ABC3 transporter permease C-terminal domain-containing protein (PA2858), Pseudomonas aeruginosa

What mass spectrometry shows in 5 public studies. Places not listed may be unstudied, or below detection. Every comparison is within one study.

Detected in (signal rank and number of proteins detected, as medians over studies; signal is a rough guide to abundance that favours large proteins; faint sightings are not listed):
* cultured cells (Pseudomonas aeruginosa with Pseudomonas phage WCHPA-P1) [no. 1500 of 3400 (1 study)]
* cultured cells [no. 2100 of 3900 (3 studies, 2000 to 2500)]
* cultured cells (Pseudomonas aeruginosa with Pseudomonas phage phiKZ) [no. 2100 of 3300 (1 study)]

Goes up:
* carbenicillin (4 h) vs untreated 4 h control [Pseudomonas aeruginosa clinical isolate LESB58 grown in cation-adjusted Mueller-Hinton broth]: 3.6× (n=4)